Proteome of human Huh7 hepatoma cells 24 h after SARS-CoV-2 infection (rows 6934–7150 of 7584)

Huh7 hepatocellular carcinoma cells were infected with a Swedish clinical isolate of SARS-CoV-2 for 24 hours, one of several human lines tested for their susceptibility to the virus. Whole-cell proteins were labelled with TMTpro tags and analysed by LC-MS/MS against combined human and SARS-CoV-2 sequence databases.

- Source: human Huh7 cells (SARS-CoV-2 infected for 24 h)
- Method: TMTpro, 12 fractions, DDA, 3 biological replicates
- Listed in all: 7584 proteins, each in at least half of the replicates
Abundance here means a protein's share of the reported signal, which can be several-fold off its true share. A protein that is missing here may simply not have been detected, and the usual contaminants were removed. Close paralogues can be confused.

RNF41 (E3 ubiquitin-protein ligase NRDP1): 1.1 ppm; SMOC1 (SPARC-related modular calcium-binding protein 1): 1.1 ppm; C1orf50 (Uncharacterized protein C1orf50): 1.1 ppm; PAQR9 (Membrane progestin receptor epsilon): 1.1 ppm; AMPH (Amphiphysin): 1.1 ppm; MED30 (Mediator of RNA polymerase II transcription subunit 30): 1.1 ppm; GAS2L3 (GAS2-like protein 3): 1.1 ppm; RPS4Y1 (Small ribosomal subunit protein eS4, Y isoform 1): 1.1 ppm; MAP4K3 (Mitogen-activated protein kinase kinase kinase kinase 3): 1.1 ppm; ATG13 (Autophagy-related protein 13): 1.1 ppm; DMWD (Dystrophia myotonica WD repeat-containing protein): 1.1 ppm; SOX2 (Transcription factor SOX-2): 1.1 ppm; POLR2M (DNA-directed RNA polymerase II subunit GRINL1A): 1.1 ppm; PGM2L1 (Glucose 1,6-bisphosphate synthase): 1.1 ppm; SLC2A8 (Solute carrier family 2, facilitated glucose transporter member 8): 1.1 ppm.
MBD2 (Methyl-CpG-binding domain protein 2): 1.1 ppm; U2AF1L4 (Splicing factor U2AF 26 kDa subunit): 1.1 ppm; ZNF347 (Zinc finger protein 347): 1.1 ppm; TRDMT1 (tRNA (cytosine(38)-C(5))-methyltransferase): 1.1 ppm; DENND1A (DENN domain-containing protein 1A): 1.1 ppm; C1orf122 (Uncharacterized protein C1orf122): 1.1 ppm; PRKAR1B (cAMP-dependent protein kinase type I-beta regulatory subunit): 1.1 ppm; PPP2R3C (Serine/threonine-protein phosphatase 2A regulatory subunit B'' subunit gamma): 1.1 ppm; CREB3L3 (Cyclic AMP-responsive element-binding protein 3-like protein 3): 1.1 ppm; SUPT20H (Transcription factor SPT20 homolog): 1.1 ppm; TMOD1 (Tropomodulin-1): 1.1 ppm; OGDHL (2-oxoglutarate dehydrogenase-like, mitochondrial): 1.1 ppm; METTL26 (Methyltransferase-like 26): 1.1 ppm; BDH1 (D-beta-hydroxybutyrate dehydrogenase, mitochondrial): 1.1 ppm; MAT1A (S-adenosylmethionine synthase isoform type-1): 1.1 ppm.
BLOC1S6 (Biogenesis of lysosome-related organelles complex 1 subunit 6): 1.1 ppm; RNF34 (E3 ubiquitin-protein ligase RNF34): 1.1 ppm; CSPP1 (Centrosome and spindle pole-associated protein 1): 1.1 ppm; COL26A1 (Collagen alpha-1(XXVI) chain): 1.1 ppm; DNAJC6 (Auxilin): 1 ppm; ZBED1 (E3 SUMO-protein ligase ZBED1): 1 ppm; CTSF (Cathepsin F): 1 ppm; MIB2 (E3 ubiquitin-protein ligase MIB2): 1 ppm; WIPI2 (WD repeat domain phosphoinositide-interacting protein 2): 1 ppm; MIER3 (Mesoderm induction early response protein 3): 1 ppm; PNMA2 (Paraneoplastic antigen Ma2): 1 ppm; TENT2 (Poly(A) RNA polymerase GLD2): 1 ppm; PTPN12 (Tyrosine-protein phosphatase non-receptor type 12): 1 ppm; ANKRD49 (Ankyrin repeat domain-containing protein 49): 1 ppm; CDT1 (DNA replication factor Cdt1): 1 ppm.
PPP1R3D (Protein phosphatase 1 regulatory subunit 3D): 1 ppm; RYBP (RING1 and YY1-binding protein): 1 ppm; MYO1A (Unconventional myosin-Ia): 1 ppm; OVCA2 (Esterase OVCA2): 1 ppm; USP12 (Ubiquitin carboxyl-terminal hydrolase 12): 1 ppm; RPL3L (Ribosomal protein uL3-like): 1 ppm; POC5 (Centrosomal protein POC5): 1 ppm; BBS2 (BBSome complex member BBS2): 1 ppm; TRIM39 (E3 ubiquitin-protein ligase TRIM39): 1 ppm; PLD6 (Mitochondrial cardiolipin hydrolase): 1 ppm; BRDT (Bromodomain testis-specific protein): 1 ppm; CSNK1G3 (Casein kinase I isoform gamma-3): 1 ppm; SLC9B2 (Sodium/hydrogen exchanger 9B2): 1 ppm; TMEM164 (Transmembrane protein 164): 1 ppm; IFI35 (Interferon-induced 35 kDa protein): 1 ppm.
HABP4 (Intracellular hyaluronan-binding protein 4): 1 ppm; ZNF689 (Zinc finger protein 689): 1 ppm; CELF2 (CUGBP Elav-like family member 2): 1 ppm; PTPRM (Receptor-type tyrosine-protein phosphatase mu): 1 ppm; CLSTN3 (Calsyntenin-3): 1 ppm; HOXC10 (Homeobox protein Hox-C10): 1 ppm; PCDHB2 (Protocadherin beta-2): 1 ppm; SPTB (Spectrin beta chain, erythrocytic): 1 ppm; HERPUD2 (Homocysteine-responsive endoplasmic reticulum-resident ubiquitin-like domain member 2 protein): 1 ppm; PHC3 (Polyhomeotic-like protein 3): 0.99 ppm; SDCCAG8 (Serologically defined colon cancer antigen 8): 0.99 ppm; CALCOCO1 (Calcium-binding and coiled-coil domain-containing protein 1): 0.99 ppm; VWA1 (von Willebrand factor A domain-containing protein 1): 0.99 ppm; DENND6A (Protein DENND6A): 0.99 ppm; LRRC28 (Leucine-rich repeat-containing protein 28): 0.99 ppm.
ZFP62 (Zinc finger protein 62 homolog): 0.99 ppm; ZNF624 (Zinc finger protein 624): 0.99 ppm; TPPP (Tubulin polymerization-promoting protein): 0.99 ppm; LAMA4 (Laminin subunit alpha-4): 0.98 ppm; FBXO6 (F-box only protein 6): 0.98 ppm; PIEZO1 (Piezo-type mechanosensitive ion channel component 1): 0.97 ppm; TNKS (Poly [ADP-ribose] polymerase tankyrase-1): 0.97 ppm; AP4E1 (AP-4 complex subunit epsilon-1): 0.97 ppm; FBXL4 (F-box/LRR-repeat protein 4): 0.97 ppm; XYLT2 (Xylosyltransferase 2): 0.97 ppm; FBXL19 (F-box/LRR-repeat protein 19): 0.97 ppm; PNPLA3 (1-acylglycerol-3-phosphate O-acyltransferase PNPLA3): 0.97 ppm; BTN3A2 (Butyrophilin subfamily 3 member A2): 0.96 ppm; SLC25A51 (Mitochondrial nicotinamide adenine dinucleotide transporter SLC25A51): 0.96 ppm; CLCN6 (H(+)/Cl(-) exchange transporter 6): 0.96 ppm.
TRMT44 (Probable tRNA (uracil-O(2)-)-methyltransferase): 0.96 ppm; SLC41A3 (Solute carrier family 41 member 3): 0.96 ppm; NIBAN1 (Protein Niban 1): 0.96 ppm; GEN1 (Flap endonuclease GEN homolog 1): 0.95 ppm; ASAP1 (Arf-GAP with SH3 domain, ANK repeat and PH domain-containing protein 1): 0.95 ppm; STMN3 (Stathmin-3): 0.94 ppm; PRR11 (Proline-rich protein 11): 0.94 ppm; TNFAIP1 (BTB/POZ domain-containing adapter for CUL3-mediated RhoA degradation protein 2): 0.94 ppm; NOTCH1 (Neurogenic locus notch homolog protein 1): 0.94 ppm; ZNF174 (Zinc finger protein 174): 0.94 ppm; EMILIN3 (EMILIN-3): 0.94 ppm; CRTC2 (CREB-regulated transcription coactivator 2): 0.94 ppm; PTP4A1 (Protein tyrosine phosphatase type IVA 1): 0.94 ppm; ERC2 (ERC protein 2): 0.93 ppm; ITPKC (Inositol-trisphosphate 3-kinase C): 0.93 ppm.
TRIM21 (E3 ubiquitin-protein ligase TRIM21): 0.93 ppm; POMP (Proteasome maturation protein): 0.93 ppm; CPN1 (Carboxypeptidase N catalytic chain): 0.92 ppm; CDIN1 (CDAN1-interacting nuclease 1): 0.92 ppm; AZI2 (5-azacytidine-induced protein 2): 0.92 ppm; PCDHGB1 (Protocadherin gamma-B1): 0.92 ppm; NUDT10 (Diphosphoinositol polyphosphate phosphohydrolase 3-alpha): 0.92 ppm; SIX4 (Homeobox protein SIX4): 0.92 ppm; HSP90AA4P (Putative heat shock protein HSP 90-alpha A4): 0.92 ppm; STK39 (STE20/SPS1-related proline-alanine-rich protein kinase): 0.92 ppm; CCP110 (Centriolar coiled-coil protein of 110 kDa): 0.92 ppm; EHBP1L1 (EH domain-binding protein 1-like protein 1): 0.92 ppm; FUT11 (GDP-fucose protein O-fucosyltransferase 4): 0.92 ppm; APBB2 (Amyloid beta precursor protein binding family B member 2): 0.92 ppm; GPC4 (Glypican-4): 0.91 ppm.
EPHB2 (Ephrin type-B receptor 2): 0.91 ppm; KLRG2 (Killer cell lectin-like receptor subfamily G member 2): 0.91 ppm; TLCD1 (TLC domain-containing protein 1): 0.91 ppm; CCHCR1 (Coiled-coil alpha-helical rod protein 1): 0.91 ppm; SMYD4 (Protein-lysine N-methyltransferase SMYD4): 0.91 ppm; STK38L (Serine/threonine-protein kinase 38-like): 0.91 ppm; C7orf25 (UPF0415 protein C7orf25): 0.9 ppm; KDSR (3-ketodihydrosphingosine reductase): 0.9 ppm; CRTC1 (CREB-regulated transcription coactivator 1): 0.9 ppm; MTMR4 (Phosphatidylinositol-3,5-bisphosphate 3-phosphatase MTMR4): 0.89 ppm; CLK4 (Dual specificity protein kinase CLK4): 0.89 ppm; KDM8 (Bifunctional peptidase and arginyl-hydroxylase JMJD5): 0.89 ppm; CYB5R4 (Cytochrome b5 reductase 4): 0.89 ppm; KPNA5 (Importin subunit alpha-6): 0.89 ppm; SEPTIN3 (Neuronal-specific septin-3): 0.89 ppm.
CPNE8 (Copine-8): 0.88 ppm; DENND5B (DENN domain-containing protein 5B): 0.88 ppm; HOXA11 (Homeobox protein Hox-A11): 0.87 ppm; SHROOM1 (Protein Shroom1): 0.87 ppm; ARRDC1 (Arrestin domain-containing protein 1): 0.87 ppm; FAM171A2 (Protein FAM171A2): 0.87 ppm; ZFYVE9 (Zinc finger FYVE domain-containing protein 9): 0.87 ppm; ZNF462 (Zinc finger protein 462): 0.86 ppm; LRP8 (Low-density lipoprotein receptor-related protein 8): 0.86 ppm; PKP3 (Plakophilin-3): 0.86 ppm; XRCC3 (DNA repair protein XRCC3): 0.86 ppm; SLC26A1 (Sulfate anion transporter 1): 0.86 ppm; CFAP410 (Cilia- and flagella-associated protein 410): 0.86 ppm; CSMD3 (CUB and sushi domain-containing protein 3): 0.86 ppm; ZFHX4 (Zinc finger homeobox protein 4): 0.86 ppm.
STK25 (Serine/threonine-protein kinase 25): 0.86 ppm; RAB40C (Ras-related protein Rab-40C): 0.86 ppm; MCFD2 (Multiple coagulation factor deficiency protein 2): 0.86 ppm; TYK2 (Non-receptor tyrosine-protein kinase TYK2): 0.86 ppm; PFKFB3 (6-phosphofructo-2-kinase/fructose-2,6-bisphosphatase 3): 0.85 ppm; MARK4 (MAP/microtubule affinity-regulating kinase 4): 0.85 ppm; ICE2 (Little elongation complex subunit 2): 0.85 ppm; ZNF33A (Zinc finger protein 33A): 0.84 ppm; CCDC106 (Coiled-coil domain-containing protein 106): 0.84 ppm; REXO1 (RNA exonuclease 1 homolog): 0.84 ppm; KCTD8 (BTB/POZ domain-containing protein KCTD8): 0.84 ppm; KSR1 (Kinase suppressor of Ras 1): 0.83 ppm; POLR1H (DNA-directed RNA polymerase I subunit RPA12): 0.83 ppm; RAB25 (Ras-related protein Rab-25): 0.83 ppm; C1orf21 (Uncharacterized protein C1orf21): 0.83 ppm.
SIKE1 (Suppressor of IKBKE 1): 0.82 ppm; ADCK2 (Uncharacterized aarF domain-containing protein kinase 2): 0.81 ppm; GPSM1 (G-protein-signaling modulator 1): 0.81 ppm; WLS (Protein wntless homolog): 0.81 ppm; TTL (Tubulin--tyrosine ligase): 0.81 ppm; EGFL7 (Epidermal growth factor-like protein 7): 0.81 ppm; NEIL3 (Endonuclease 8-like 3): 0.8 ppm; PRR14 (Proline-rich protein 14): 0.8 ppm; RAB6B (Ras-related protein Rab-6B): 0.8 ppm; TNFAIP8 (Tumor necrosis factor alpha-induced protein 8): 0.8 ppm; ALPP (Alkaline phosphatase, placental type): 0.79 ppm; MRC2 (C-type mannose receptor 2): 0.79 ppm; KLHL20 (Kelch-like protein 20): 0.79 ppm; SNX19 (Sorting nexin-19): 0.79 ppm; WHAMM (WASP homolog-associated protein with actin, membranes and microtubules): 0.79 ppm.
AMD1 (S-adenosylmethionine decarboxylase proenzyme): 0.79 ppm; IFIT1 (Antiviral innate immune response effector IFIT1): 0.79 ppm; FGF2 (Fibroblast growth factor 2): 0.79 ppm; DTWD2 (tRNA-uridine aminocarboxypropyltransferase 2): 0.79 ppm; TMEM87B (Transmembrane protein 87B): 0.78 ppm; PDE4D (3',5'-cyclic-AMP phosphodiesterase 4D): 0.78 ppm; GPC1 (Glypican-1): 0.78 ppm; MBOAT2 (Membrane-bound glycerophospholipid O-acyltransferase 2): 0.78 ppm; MARCHF7 (E3 ubiquitin-protein ligase MARCHF7): 0.78 ppm; APBA3 (Amyloid-beta A4 precursor protein-binding family A member 3): 0.78 ppm; PIGQ (Phosphatidylinositol N-acetylglucosaminyltransferase subunit Q): 0.77 ppm; PXDN (Peroxidasin homolog): 0.77 ppm; AP1M2 (AP-1 complex subunit mu-2): 0.77 ppm; FKTN (Ribitol-5-phosphate transferase FKTN): 0.77 ppm; PPP3CC (Serine/threonine-protein phosphatase 2B catalytic subunit gamma isoform): 0.77 ppm.
PELI1 (E3 ubiquitin-protein ligase pellino homolog 1): 0.77 ppm; HLA-G (HLA class I histocompatibility antigen, alpha chain G): 0.76 ppm; DEPDC1B (DEP domain-containing protein 1B): 0.76 ppm; NOL4L (Nucleolar protein 4-like): 0.76 ppm; CHD9 (Chromodomain-helicase-DNA-binding protein 9): 0.76 ppm; RAC3 (Ras-related C3 botulinum toxin substrate 3): 0.76 ppm; PIK3AP1 (Phosphoinositide 3-kinase adapter protein 1): 0.75 ppm; TCAIM (T-cell activation inhibitor, mitochondrial): 0.75 ppm; RUNX1 (Runt-related transcription factor 1): 0.75 ppm; VPS37C (Vacuolar protein sorting-associated protein 37C): 0.75 ppm; MAF1 (Repressor of RNA polymerase III transcription MAF1 homolog): 0.75 ppm; TBCEL (Tubulin-specific chaperone cofactor E-like protein): 0.74 ppm; HOXA5 (Homeobox protein Hox-A5): 0.74 ppm; CRIP2 (Cysteine-rich protein 2): 0.74 ppm; ARFGEF3 (Brefeldin A-inhibited guanine nucleotide-exchange protein 3): 0.73 ppm.
CYLD (Ubiquitin carboxyl-terminal hydrolase CYLD): 0.73 ppm; HDAC8 (Histone deacetylase 8): 0.73 ppm; PGAP6 (Post-GPI attachment to proteins factor 6): 0.73 ppm; BTBD1 (BTB/POZ domain-containing protein 1): 0.73 ppm; NAB1 (NGFI-A-binding protein 1): 0.72 ppm; HOXD13 (Homeobox protein Hox-D13): 0.72 ppm; PDLIM2 (PDZ and LIM domain protein 2): 0.72 ppm.